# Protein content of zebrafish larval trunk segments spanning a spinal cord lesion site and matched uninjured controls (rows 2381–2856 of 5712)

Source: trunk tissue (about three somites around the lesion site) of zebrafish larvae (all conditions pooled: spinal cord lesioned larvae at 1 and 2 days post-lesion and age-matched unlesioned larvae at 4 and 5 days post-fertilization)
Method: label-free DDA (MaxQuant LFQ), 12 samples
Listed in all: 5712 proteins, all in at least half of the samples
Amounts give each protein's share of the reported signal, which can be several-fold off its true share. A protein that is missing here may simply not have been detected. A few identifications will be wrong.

Gene name	Name	Share (ppm)	Detected in
mki67	Marker of proliferation Ki-67	49	12/12
si:dkey-276j7.1	Si:dkey-276j7.1	49	12/12
ahcyl1	Adenosylhomocysteinase-like 1	49	12/12
pclob	Piccolo presynaptic cytomatrix protein b	49	11/12
eif2b3	Eukaryotic translation initiation factor 2B, subunit 3 gamma	49	12/12
mtpap	Mitochondrial poly(A) polymerase	49	12/12
cdc42bpb	CDC42-binding protein kinase beta (DMPK-like)	49	12/12
nfs1	NFS1 cysteine desulfurase	49	12/12
sap30bp	SAP30-binding protein	49	12/12
nsun2	NOP2/Sun RNA methyltransferase 2	49	12/12
bcas2	Pre-mRNA-splicing factor SPF27	49	12/12
sec61g	SEC61 translocon subunit gamma	49	12/12
lrrfip2	Leucine-rich repeat (in FLII)-interacting protein 2	49	12/12
zgc:112271	Uncharacterized protein LOC553698	49	12/12
susd5	Sushi domain-containing 5	49	12/12
acy1	Aminoacylase 1	49	12/12
col2a1b	Collagen, type II, alpha 1b	49	12/12
pdlim5b	PDZ and LIM domain 5b	49	12/12
gnpda2	Glucosamine-6-phosphate isomerase	49	12/12
ube2kb	Ube2k protein	49	12/12
lrrc8a	Leucine-rich repeat-containing 8 VRAC subunit Aa	48	12/12
fth1b	Ferritin	48	12/12
brd3a	Bromodomain-containing 3a	48	12/12
ddi2	Protein DDI1 homolog 2	48	12/12
ubtf	Upstream-binding transcription factor	48	12/12
gng2	Guanine nucleotide-binding protein subunit gamma	48	12/12
atp1a3b	Sodium/potassium-transporting ATPase subunit alpha	48	12/12
elac2	ElaC ribonuclease Z 2	48	12/12
vamp1b	Uncharacterized protein LOC436805	48	11/12
si:ch211-207i1.2		48	12/12
stx4	Placental syntaxin 4A	48	12/12
clpxa	Caseinolytic mitochondrial matrix peptidase chaperone subunit Xa	48	12/12
arl8a	ADP-ribosylation factor-like 8A	48	12/12
si:ch1073-412h12.3	CCAAT enhancer-binding protein zeta	48	12/12
add3a	Adducin 3 (gamma) a	48	12/12
bccip	Protein BCCIP homolog	48	12/12
enpp1	Ectonucleotide pyrophosphatase/phosphodiesterase 1	48	12/12
mrps9	Mitochondrial ribosomal protein S9	48	12/12
denr	Density-regulated protein	48	12/12
plpp7	Inactive phospholipid phosphatase 7	48	11/12
igf2bp2a	Insulin-like growth factor 2 mRNA-binding protein 2a	48	12/12
LOC100334801	Uncharacterized protein	48	12/12
trmt112	Multifunctional methyltransferase subunit TRM112-like protein	48	12/12
eps15	Epidermal growth factor receptor pathway substrate 15	48	12/12
slmapb	Sarcolemma-associated protein b	48	12/12
si:dkeyp-77h1.4	Si:dkeyp-77h1.4	48	12/12
ppil1	Peptidyl-prolyl cis-trans isomerase	48	12/12
lrp1ab	Low density lipoprotein receptor-related protein 1Ab	48	12/12
rad21a	Double-strand-break repair protein rad21 homolog A	48	12/12
chordc1	Cysteine and histidine-rich domain-containing protein 1	48	12/12
emilin2b	Elastin microfibril interfacer 2b	48	12/12
dpysl2a	Dihydropyrimidinase like 2	47	12/12
ints2	Integrator complex subunit 2	47	9/12
kyat3	Kynurenine--oxoglutarate transaminase 3	47	12/12
arid3b	AT-rich interactive domain 3B (BRIGHT-like)	47	12/12
zgc:136908	Transitional endoplasmic reticulum ATPase	47	12/12
dctn1a	Dynactin 1a	47	12/12
sec24d	SEC24 homolog D, COPII coat complex component	47	12/12
ipo4	Importin 4	47	12/12
cadm3	Cell adhesion molecule 3	47	12/12
pigs	Phosphatidylinositol glycan anchor biosynthesis, class S	47	9/12
tssc4	U5 small nuclear ribonucleoprotein TSSC4	47	12/12
gfm1	Elongation factor G, mitochondrial	47	12/12
si:dkey-211m23.2	Collagen, type XXVIII, alpha 2a	47	12/12
fastk	Fas-activated serine/threonine kinase	47	6/12
celf2	CUGBP Elav-like family member 2	47	12/12
si:ch211-213a13.2	Si:ch211-213a13.2	47	12/12
nmd3	60S ribosomal export protein NMD3	47	12/12
smpd4	Sphingomyelin phosphodiesterase 4	47	11/12
mllt4a	Afadin, adherens junction formation factor a	47	12/12
fam60al	SIN3-HDAC complex-associated factor,-like	47	12/12
nedd8	Ubiquitin-like protein NEDD8	47	12/12
raph1b	Ras association (RalGDS/AF-6) and pleckstrin homology domains 1b	47	12/12
ppp2r2aa	Serine/threonine-protein phosphatase 2A 55 kDa regulatory subunit B	47	12/12
bri3bp	Bri3-binding protein	47	12/12
pam16	Mitochondrial import inner membrane translocase subunit tim16	46	12/12
prpsap1	Phosphoribosyl pyrophosphate synthetase-associated protein 1	46	12/12
nckap1	Nck-associated protein 1	46	12/12
pfklb	ATP-dependent 6-phosphofructokinase	46	12/12
fam50a	Protein FAM50A	46	12/12
zgc:162780		46	11/12
mrpl44	Mitochondrial ribosomal protein L44	46	12/12
zgc:85777	Zgc:85777	46	12/12
arpp19a	cAMP-regulated phosphoprotein 19a	46	12/12
cltcl1	Clathrin heavy chain	46	12/12
cfd	Complement factor D (adipsin)	46	12/12
tfg	Tfg protein	46	12/12
ech1	Enoyl CoA hydratase 1, peroxisomal	46	12/12
ablim2	Actin-binding LIM protein family, member 2	46	12/12
ush1c	Usher syndrome 1C	46	11/12
si:dkey-261h17.1	Si:dkey-261h17.1	46	8/12
otub1b	Ubiquitin thioesterase	46	12/12
LOC567531	LOC567531 protein	46	12/12
chchd4	Coiled-coil-helix-coiled-coil-helix domain-containing 4a	46	12/12
pon2	Paraoxonase 2	46	12/12
LOC100329748	Uncharacterized protein	46	12/12
arfip1	ADP-ribosylation factor-interacting protein 1 (arfaptin 1)	46	12/12
rrs1	Ribosome biogenesis regulatory protein	46	12/12
ap2s1	AP complex subunit sigma	46	12/12
htt	Huntingtin	46	12/12
cmasa	N-acylneuraminate cytidylyltransferase A	46	12/12
gpd1a	Glycerol-3-phosphate dehydrogenase	46	12/12
atp6v1ab	ATPase H+-transporting V1 subunit Ab	46	12/12
pora	NADPH--cytochrome P450 reductase	46	12/12
ier3ip1	Immediate early response 3-interacting protein 1	46	12/12
serpinf2b	Serpin peptidase inhibitor, clade F (alpha-2 antiplasmin, pigment epithelium-derived factor), member 2b	46	12/12
cstf1	Cleavage stimulation factor, 3 pre-RNA, subunit 1	46	12/12
nop2	NOP2 nucleolar protein homolog (yeast)	46	12/12
prph	Peripherin	46	12/12
rpa2	Replication protein A2	46	12/12
dcps	m7GpppX diphosphatase	46	12/12
gstm3	Glutathione S-transferase mu tandem duplicate 3	46	12/12
slc9a3r1	Na(+)/H(+) exchange regulatory cofactor NHE-RF	45	12/12
ppp1r13l	Protein phosphatase 1, regulatory subunit 13-like	45	12/12
si:dkey-167k11.5	Si:dkey-167k11.5	45	12/12
ctps1	CTP synthase 1	45	12/12
BX571768.1	Calcium/calmodulin-dependent protein kinase Ib	45	12/12
clip1a	CAP-GLY domain-containing linker protein 1a	45	12/12
abat	4-aminobutyrate aminotransferase	45	12/12
stat5b	Signal transducer and activator of transcription	45	12/12
cox6b1	Cytochrome c oxidase subunit	45	12/12
thoc1	THO complex 1	45	12/12
acsl1a	Acyl-CoA synthetase long chain family member 1a	45	12/12
mrpl11	Mitochondrial ribosomal protein L11	45	12/12
acaca	Acetyl-CoA carboxylase alpha	45	8/12
cercam	Cerebral endothelial cell adhesion molecule	45	12/12
pithd1	PITH domain-containing protein 1	45	12/12
rpz4	Rapunzel 4	45	12/12
ythdf1	YTH N(6)-methyladenosine RNA-binding protein 1	45	12/12
cops4	COP9 signalosome complex subunit 4	45	12/12
usp4	Ubiquitin-specific peptidase 4 (proto-oncogene)	45	12/12
krt1-c5	Keratin, type 1, gene c5	45	12/12
sgut1	SGT1 homolog, MIS12 kinetochore complex assembly cochaperone	45	12/12
sardh	Sarcosine dehydrogenase	45	12/12
leo1	RNA polymerase-associated protein LEO1	45	12/12
dnajc3b	DnaJ (Hsp40) homolog, subfamily C, member 3b	45	12/12
ptrhd1	Peptidyl-tRNA hydrolase domain-containing 1	45	12/12
rp2	Protein XRP2	45	12/12
sec11a	Signal peptidase complex catalytic subunit SEC11	45	12/12
nova2	NOVA alternative-splicing regulator 2	45	12/12
si:ch211-98n17.5	Si:ch211-98n17.5	45	12/12
rpz	Protein rapunzel	45	12/12
prkcdb	Protein kinase C delta type	45	12/12
rps27l	40S ribosomal protein S27	45	12/12
si:ch211-276i12.9	Si:ch211-276i12.9	45	12/12
dynlt3	Dynein, light chain, Tctex-type 3	45	12/12
rufy3	RUN and FYVE domain-containing 3	45	12/12
zgc:55262		45	12/12
gsk3ab	Glycogen synthase kinase 3 alpha	45	12/12
dync1i2a	Dynein, cytoplasmic 1, intermediate chain 2a	45	12/12
dctn3	Dynactin 3 (P22)	45	12/12
agrn	Agrin	45	12/12
pcyt2	Phosphate cytidylyltransferase 2, ethanolamine	45	12/12
zgc:112265		45	12/12
znf830	Zinc finger protein 830	45	11/12
acy3.2	N-acyl-aromatic-L-amino acid amidohydrolase (carboxylate-forming) B	45	12/12
med7	Mediator of RNA polymerase II transcription subunit 7	45	11/12
LOC100329390	TFIIS N-terminal domain-containing protein	45	12/12
pgm3	Phosphoacetylglucosamine mutase	45	12/12
ythdf3	YTH domain-containing protein	45	8/12
mylkb	Myosin light chain kinase b	45	12/12
sgpl1	Sphingosine-1-phosphate lyase 1	44	12/12
plcd1b	Phosphoinositide phospholipase C	44	12/12
si:dkey-95h12.1	Si:dkey-95h12.1	44	12/12
hexim1	Protein HEXIM1	44	12/12
strn3	Striatin, calmodulin-binding protein 3	44	12/12
lamtor5	Late endosomal/lysosomal adaptor, MAPK and MTOR activator 5	44	12/12
top2b	DNA topoisomerase 2	44	12/12
srsf6b	Serine and arginine-rich-splicing factor 6b	44	12/12
osbpl5	Oxysterol-binding protein	44	12/12
bpnt1	Bisphosphate nucleotidase 1	44	12/12
gpx1a	Glutathione peroxidase	44	12/12
capn5a	Calpain 5a	44	12/12
si:dkey-202g17.3	Si:dkey-202g17.3	44	12/12
ptbp2a	Polypyrimidine tract-binding protein 2a	44	12/12
nt5dc3	5-nucleotidase domain-containing 3	44	12/12
glrx5	Glutaredoxin-related protein 5, mitochondrial	44	12/12
memo1	Protein MEMO1	44	12/12
capn8	Calpain 8	44	12/12
atg16l1	ATG16 autophagy-related 16-like 1 (S. cerevisiae)	44	12/12
dis3	DIS3 exosome endoribonuclease and 3-5 exoribonuclease	44	12/12
napga	N-ethylmaleimide-sensitive factor attachment protein, gamma a	44	12/12
ebna1bp2	EBNA1-binding protein 2	44	12/12
wasf2	Wiskott-Aldrich syndrome protein family member	44	12/12
nupl1	Nucleoporin 58	44	12/12
cygb1	Cytoglobin-1	44	12/12
dhx8	Uncharacterized protein	44	12/12
higd2a	HIG1 hypoxia-inducible domain family, member 2A	44	11/12
nol6	Nucleolar protein 6	44	12/12
nploc4	NPL4 homolog, ubiquitin recognition factor	44	12/12
hsbp1b	Heat shock factor binding protein 1	44	12/12
kng1	Kininogen 1	44	12/12
ddb1	Damage-specific DNA-binding protein 1	44	12/12
rtn1b	Reticulon	44	12/12
dnajc7	DnaJ (Hsp40) homolog, subfamily C, member 7	44	12/12
ubr5	Ubiquitin protein ligase E3 component n-recognin 5	44	12/12
eif2s1a	Eif2s1l protein	44	12/12
arl6ip1	ADP-ribosylation factor-like 6 interacting protein	44	12/12
pdcd11	Programmed cell death 11	44	12/12
sf1	Splicing factor 1	44	12/12
top1mt	DNA topoisomerase I mitochondrial	44	12/12
supv3l1	ATP-dependent RNA helicase SUPV3L1, mitochondrial	43	12/12
crp2	Pentaxin	43	12/12
thy1	Thy-1 cell surface antigen	43	12/12
nup62l	Nucleoporin 62-like	43	12/12
homer1b	Homer scaffold protein 1b	43	12/12
uqcc1	Ubiquinol-cytochrome c reductase complex assembly factor 1	43	12/12
xpo1b	Exportin 1 (CRM1 homolog, yeast) b	43	12/12
pafah1b1b	Lissencephaly-1 homolog B	43	12/12
atl2	Atlastin GTPase 2	43	12/12
lrrc15	Leucine-rich repeat-containing 15	43	12/12
si:ch211-173b16.3	Ankyrin 1, erythrocytic a	43	12/12
pebp1	Phosphatidylethanolamine binding protein	43	12/12
arhgef7b	Rho guanine nucleotide exchange factor (GEF) 7b	43	12/12
sept9a	Septin 9a	43	12/12
dync1li2	Dynein light intermediate chain	43	12/12
acad8	Acyl-CoA dehydrogenase family, member 8	43	12/12
mbpa	Myelin basic protein a	43	12/12
smarcc2	SWI/SNF-related, matrix-associated, actin-dependent regulator of chromatin, subfamily c, member 2	43	11/12
rbm45	RNA-binding motif protein 45	43	12/12
oxsr1b	Oxidative stress-responsive kinase 1b	43	12/12
gnmt	Glycine N-methyltransferase	43	12/12
stam	Signal transducing adaptor molecule (SH3 domain and ITAM motif) 1	43	12/12
zgc:101858		43	12/12
hgd	Hgd protein	42	12/12
twf1a	Twinfilin actin-binding protein 1a	42	12/12
chdh	Choline dehydrogenase	42	12/12
sin3aa	SIN3 transcription regulator family member Aa	42	11/12
si:cabz01007794.1	Si:cabz01007794.1	42	11/12
cul3b	Cullin 3a	42	12/12
mob1ba	MOB kinase activator 1Ba	42	12/12
rras	RAS-related	42	12/12
jph1a	Junctophilin	42	12/12
fam65a	RHO family-interacting cell polarization regulator 1	42	11/12
lnpka	Endoplasmic reticulum junction formation protein lunapark-A	42	12/12
snrpg	Small nuclear ribonucleoprotein G	42	12/12
uqcc2	Ubiquinol-cytochrome-c reductase complex assembly factor 2	42	12/12
aip	Peptidylprolyl isomerase	42	12/12
gsr	Glutathione reductase	42	12/12
gna11b	Guanine nucleotide-binding protein (G protein), alpha 11b (Gq class)	42	12/12
chchd6a	MICOS complex subunit mic25a	42	11/12
lsm8	U6 snRNA-associated Sm-like protein LSm8	42	12/12
creb1b	Creb1 protein	42	12/12
si:ch211-175g6.7	DEAD (Asp-Glu-Ala-Asp) box helicase 61	42	12/12
arf6a	ADP-ribosylation factor 6a	42	12/12
mrps10	Small ribosomal subunit protein uS10m	42	12/12
puf60a	Poly-U-binding-splicing factor a	42	12/12
casp3a	Caspase 3, apoptosis-related cysteine peptidase a	42	12/12
dap1b	Death-associated protein-like 1 homolog	42	12/12
ugdh	UDP-glucose 6-dehydrogenase	42	12/12
mrps25	Mitochondrial ribosomal protein S25	42	12/12
csrp1b	Cysteine and glycine-rich protein 1b	42	12/12
crabp2b	Cellular retinoic acid-binding protein 2, b	42	12/12
cul4b	Cullin 4B	42	12/12
thbs3b	Thrombospondin-3b	42	12/12
rbfox1l	RNA binding protein fox-1 homolog 1-like	42	12/12
igf2r	Cation-independent mannose 6-phosphate receptor	42	12/12
itpa	Inosine triphosphate pyrophosphatase	42	12/12
s100a11	S100 calcium-binding protein A11	42	11/12
lsm1	U6 snRNA-associated Sm-like protein LSm1	42	12/12
tbl2	Transducin beta-like 2	42	12/12
rmdn1	Regulator of microtubule dynamics 1	42	12/12
si:ch73-199e17.1	Tubulin alpha chain	42	11/12
srp72	Signal recognition particle subunit SRP72	42	12/12
si:ch211-188p14.4		41	12/12
ptpn6	Tyrosine-protein phosphatase non-receptor type	41	12/12
gulp1	PTB domain-containing engulfment adapter protein 1	41	12/12
tnr	Tenascin R (Restrictin, janusin)	41	11/12
casc4	Cancer susceptibility candidate 4	41	12/12
nup54	Nucleoporin 54	41	12/12
si:ch211-191j22.3		41	12/12
mrps35	Small ribosomal subunit protein mS35	41	12/12
si:ch211-156b7.4		41	12/12
oplah	5-oxoprolinase, ATP-hydrolysing	41	12/12
polr1d	DNA-directed RNA polymerases I and III subunit RPAC2	41	12/12
xrn1	5-3 exoribonuclease 1	41	12/12
uggt2	UDP-glucose ceramide glucosyltransferase-like 1	41	12/12
zgc:163073		41	12/12
osgep	tRNA N6-adenosine threonylcarbamoyltransferase	41	12/12
snx7	Sorting nexin 7	41	12/12
atp6v1e1b	ATPase H+-transporting V1 subunit E1b	41	12/12
plod1a	Procollagen-lysine, 2-oxoglutarate 5-dioxygenase 1a	41	12/12
fam192a	Family with sequence similarity 192 member A	41	12/12
mical3a	Protein-methionine sulfoxide oxidase mical3a	41	12/12
smc2	Structural maintenance of chromosomes protein	41	12/12
pygl	Alpha-1,4 glucan phosphorylase	41	12/12
si:dkeyp-118a3.2	Si:dkeyp-118a3.2	41	12/12
ak3	GTP:AMP phosphotransferase AK3, mitochondrial	41	12/12
cdc5l	CDC5 cell division cycle 5-like (S. pombe)	41	12/12
zgc:162816	Zgc:162816	41	12/12
sec31b	SEC31 homolog B, COPII coat complex component	41	12/12
scrib	Protein scribble homolog	41	12/12
rela	V-rel avian reticuloendotheliosis viral oncogene homolog A	41	12/12
tbcb	Tubulin folding cofactor B	41	12/12
frmd5a	FERM domain-containing protein 5	41	12/12
polr2i	DNA-directed RNA polymerase subunit	41	12/12
pitpnbl	Phosphatidylinositol transfer protein, beta,-like	41	12/12
maptb	Microtubule-associated protein	41	12/12
mrpl1	Mitochondrial ribosomal protein L1	40	12/12
tjp1b	Tight junction protein 1b	40	12/12
ppp5c	Serine/threonine-protein phosphatase	40	12/12
epd	Ependymin	40	7/12
rtn4ip1	NAD(P)H oxidoreductase RTN4IP1, mitochondrial	40	12/12
lrp1aa	Low density lipoprotein receptor-related protein 1Aa	40	10/12
stau1	Staufen double-stranded RNA-binding protein 1	40	12/12
rad23aa	UV excision repair protein RAD23	40	12/12
ociad1	OCIA domain-containing protein 1	40	12/12
wu:fi12h07	Uncharacterized protein LOC550326 precursor	40	12/12
slc4a4a	Anion exchange protein	40	12/12
mcee	Methylmalonyl CoA epimerase	40	12/12
dnm2b	Dynamin 2b	40	12/12
cops5	COP9 signalosome complex subunit 5	40	12/12
mrpl27	Mitochondrial ribosomal protein L27	40	12/12
dnmt1	DNA (cytosine-5)-methyltransferase	40	12/12
fam120c	Family with sequence similarity 120C	40	12/12
gpat3	Glycerol-3-phosphate acyltransferase 3	40	11/12
rcc1	Regulator of chromosome condensation 1	40	12/12
tmem214	Transmembrane protein 214	40	12/12
kpna4	Importin subunit alpha	40	12/12
sf3a2	Sf3a2 protein	40	12/12
mrrf	Mitochondrial ribosome recycling factor	40	12/12
cnot2	CCR4-NOT transcription complex, subunit 2	40	12/12
actr3b	Actin-related protein 3B	40	12/12
gng5	Guanine nucleotide-binding protein subunit gamma	40	12/12
cntnap2b	Uncharacterized protein	40	12/12
mcm7	DNA replication licensing factor MCM7	40	12/12
aldh8a1	2-aminomuconic semialdehyde dehydrogenase	40	12/12
wdr82	WD repeat-containing protein 82	40	12/12
cspg4	Chondroitin sulfate proteoglycan 4	40	12/12
eif2b2	Eukaryotic translation initiation factor 2B, subunit 2 beta	40	12/12
fam207a	Family with sequence similarity 207 member A	40	12/12
lyz	Lysozyme	40	12/12
tfr1b	Transferrin receptor 1b	40	12/12
cdh15	Cadherin 15, type 1, M-cadherin (myotubule)	40	12/12
nit2	Omega-amidase NIT2	40	12/12
nifk	MKI67 FHA domain-interacting nucleolar phosphoprotein	40	12/12
exd2	Exonuclease 3-5 domain-containing 2	40	7/12
abi1a	Abl-interactor 1a	40	12/12
itsn1	Intersectin 1 (SH3 domain protein)	40	12/12
sh3glb1a	SH3-domain GRB2-like endophilin B1a	39	12/12
sec23b	Protein transport protein SEC23	39	12/12
atp6v1h	V-type proton ATPase subunit H	39	12/12
ankfy1	Ankyrin repeat and FYVE domain-containing 1	39	12/12
hdac8	Phosphorylase b kinase regulatory subunit	39	12/12
dpysl5a	Collapsin response mediator protein 5.1	39	12/12
ik	IK cytokine	39	12/12
cnot6a	CCR4-NOT transcription complex, subunit 6	39	12/12
mrpl9	Mitochondrial ribosomal protein L9	39	12/12
mpp1	Membrane protein, palmitoylated 1	39	12/12
orc4	Origin recognition complex subunit 4	39	12/12
eif6	Eukaryotic translation initiation factor 6	39	12/12
leg1a	Protein leg1a	39	12/12
gid8b/gid8a	Glucose-induced degradation protein 8-B homolog	39	12/12
si:dkey-7i4.17	Zinc finger protein 1011	39	12/12
rtn4b	Reticulon	39	12/12
ssu72	RNA polymerase II subunit A C-terminal domain phosphatase SSU72	39	12/12
sept9b	Sept9b protein	39	12/12
si:ch1073-55a19.2		39	12/12
rap2c	RAP2C, member of RAS oncogene family	39	12/12
c5	Complement component 5	39	12/12
armt1	Damage-control phosphatase ARMT1	39	11/12
htatip2	HIV-1 Tat interactive protein 2	39	12/12
otub1a	Ubiquitin thioesterase	39	12/12
rab11a	Novel protein similar to vertebrate Ras family	39	12/12
mrpl40	Mitochondrial ribosomal protein L40	39	12/12
rcc2	Protein RCC2 homolog	38	12/12
cd2bp2	CD2 (cytoplasmic tail)-binding protein 2	38	12/12
eps8l3	EPS8-like 3b	38	12/12
marf1	Meiosis regulator and mRNA stability factor 1	38	12/12
jph1b	Junctophilin	38	12/12
emilin1b	Elastin microfibril interfacer 1b	38	12/12
snap25b	Synaptosomal-associated protein 25-B	38	12/12
dhfr	Dihydrofolate reductase	38	12/12
ufd1l	Ubiquitin fusion degradation 1-like	38	12/12
zgc:92481		38	12/12
si:ch211-66k16.27		38	12/12
csk	Tyrosine-protein kinase	38	12/12
slc25a23a	Solute carrier family 25 member 23a	38	12/12
gdap2	Ganglioside-induced differentiation-associated protein 2	38	7/12
unm_hu7910	Un-named hu7910	38	12/12
hcfc1a	Host cell factor C1a	38	12/12
ppt1	Palmitoyl-protein thioesterase 1 (ceroid-lipofuscinosis, neuronal 1, infantile)	38	12/12
prpsap2	Phosphoribosyl pyrophosphate synthetase-associated protein 2	38	12/12
cplx2l	Complexin 2	38	12/12
lsm7	LSM7 homolog, U6 small nuclear RNA and mRNA degradation-associated	38	11/12
atad2	ATPase family AAA domain-containing 2	38	11/12
si:ch211-285f17.1		38	12/12
nampta	Nicotinamide phosphoribosyltransferase	38	12/12
eif2b5	Eukaryotic translation initiation factor 2B, subunit 5 epsilon	38	12/12
neu3.2	Sialidase 3 (membrane sialidase), tandem duplicate 2	38	12/12
rbm24	RNA-binding protein 24	38	12/12
stxbp2	Syntaxin-binding protein 2	38	12/12
ilf3a	Interleukin enhancer-binding factor 3a	38	12/12
klhl40a	Kelch-like protein 40a	38	12/12
golm1	Golgi membrane protein 1	38	12/12
hsd17b4	17-beta-hydroxysteroid dehydrogenase type 4	38	12/12
ank3b	Ankyrin 3b	38	12/12
cdnf	Cerebral dopamine neurotrophic factor	38	12/12
pter	N-acetyltaurine hydrolase	38	12/12
gmppb	Mannose-1-phosphate guanylyltransferase catalytic subunit beta	38	12/12
ptges2	Prostaglandin E synthase 2	38	12/12
smndc1	Survival of motor neuron-related-splicing factor 30	38	12/12
A0A2R8QJL9	Uncharacterized protein	38	12/12
dab2	DAB adaptor protein 2	37	12/12
fmr1	FMRP translational regulator 1	37	12/12
rbm4.1	RNA-binding protein 4.1	37	12/12
si:ch73-22o12.1	Nectin cell adhesion molecule 3	37	12/12
hddc2	5'-deoxynucleotidase HDDC2	37	12/12
myo6a	Myosin VIa	37	12/12
spint1b	Serine peptidase inhibitor, Kunitz type 1 b	37	12/12
vps26a	Vacuolar protein sorting-associated protein 26A	37	12/12
ptcd3	Small ribosomal subunit protein mS39	37	12/12
ncbp2as2	Si:ch211-162e15.3	37	12/12
otud6b	Deubiquitinase OTUD6B	37	12/12
si:ch211-117m20.5	Transcobalamin beta b	37	12/12
arcn1a	Coatomer subunit delta	37	12/12
clasp2	CLIP-associating protein 2	37	12/12
vti1a	Vesicle transport through interaction with t-SNAREs 1A	37	12/12
sh3kbp1	SH3-domain kinase-binding protein 1	37	12/12
sirt2	NAD-dependent protein deacetylase sirtuin-2	37	12/12
slc16a10	Monocarboxylate transporter 10	37	12/12
im:7160392	Uncharacterized protein LOC553299	37	12/12
im:7163673	Mediator of DNA damage checkpoint 1	37	12/12
slc6a5	Transporter	37	12/12
exoc8	Exocyst complex component 8	37	12/12
dennd10	DENN domain-containing protein 10	37	12/12
gtpbp4	Nucleolar GTP-binding protein 1	37	12/12
cnnm4b	Cyclin and CBS domain divalent metal cation transport mediator 4b	37	11/12
sacm1lb	Phosphatidylinositol-3-phosphatase SAC1-B	37	12/12
eif4ebp2	Eukaryotic translation initiation factor 4E-binding protein 2	37	12/12
top1	DNA topoisomerase I	37	11/12
si:ch211-194i10.5	ATP synthase membrane subunit f	37	11/12
cand2	Cullin-associated and neddylation-dissociated 2 (putative)	37	12/12
mrpl24	Large ribosomal subunit protein uL24m	37	12/12
dynlrb1	Dynein light chain roadblock	37	12/12
clic5a	Chloride intracellular channel protein	37	12/12
nefla	Neurofilament, light polypeptide a	37	12/12
meis1b	Meis homeobox 1 b	37	12/12
vps25	Vacuolar protein-sorting-associated protein 25	36	12/12
cpox	Coproporphyrinogen oxidase	36	12/12
acp2	Acid phosphatase 2, lysosomal	36	12/12
caprin1a	Cell cycle-associated protein 1a	36	12/12
rbms2a	RNA-binding motif, single stranded-interacting protein 2a	36	12/12
skiv2l	SKI2 homolog, superkiller viralicidic activity 2-like	36	12/12
hnrnpa0a	Heterogeneous nuclear ribonucleoprotein A0a	36	12/12
BX005410.1	Aminopeptidase	36	12/12
usp39	Ubiquitin-specific peptidase 39	36	12/12
huwe1	HECT, UBA and WWE domain-containing E3 ubiquitin protein ligase 1	36	12/12
hebp2	Heme-binding protein 2	36	12/12
erlin2	Erlin-2	36	12/12
mrpl37	Mitochondrial ribosomal protein L37	36	12/12
zc3h7b	Zinc finger CCCH-type-containing 7Bb	36	12/12
tubb2	Tubulin beta chain	36	12/12
pole3	Polymerase (DNA directed), epsilon 3 (p17 subunit)	36	12/12
mrpl47	Mitochondrial ribosomal protein L47	36	12/12
myl4	Myosin, light chain 4, alkali	36	12/12
nhp2	H/ACA ribonucleoprotein complex subunit 2-like protein	36	12/12
nop14	NOP14 nucleolar protein homolog (yeast)	36	12/12
ralbb	V-ral simian leukemia viral oncogene homolog Bb (ras-related)	36	12/12
gosr2	Golgi SNAP receptor complex member 2	36	12/12
palm3	Paralemmin 3	36	12/12
cpsf1	Cleavage and polyadenylation specificity factor subunit 1	36	12/12
emg1	EMG1 N1-specific pseudouridine methyltransferase	36	11/12
magt1	Dolichyl-diphosphooligosaccharide--protein glycosyltransferase subunit MAGT1	36	12/12
igf2bp2b	Insulin-like growth factor 2 mRNA-binding protein 2b	36	12/12
bzw2	eIF5-mimic protein 1	36	12/12
smu1	WD40 repeat-containing protein SMU1	36	12/12
CR847925.1	Syntaxin 10	36	12/12
dnajc5ab	DnaJ (Hsp40) homolog, subfamily C, member 5ab	36	12/12
sdhdb	Succinate dehydrogenase [ubiquinone] cytochrome b small subunit B, mitochondrial	36	12/12
flot2b	Flotillin	36	12/12
atp5ia	ATP synthase subunit e, mitochondrial	36	12/12
surf6	Kynurenine aminotransferase 1	36	12/12
crkl	V-crk avian sarcoma virus CT10 oncogene homolog-like	36	12/12
thoc2	THO complex 2	36	12/12
scfd1	Sec1 family domain-containing 1	36	12/12